# Protein FAM210A (Fam210a), Mesocricetus auratus [A0A1U7QWM4]

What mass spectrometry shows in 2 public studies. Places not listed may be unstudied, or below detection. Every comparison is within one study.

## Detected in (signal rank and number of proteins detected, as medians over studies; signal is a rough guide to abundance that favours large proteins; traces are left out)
  BHK-21 cells | no. 3700 of 7000 (1 study)
  inferior colliculus | no. 3200 of 5000 (1 study)

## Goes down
  4 °C cold exposure vs 37 °C [hamster BHK-21 fibroblast cells]: 1.3x (n=4)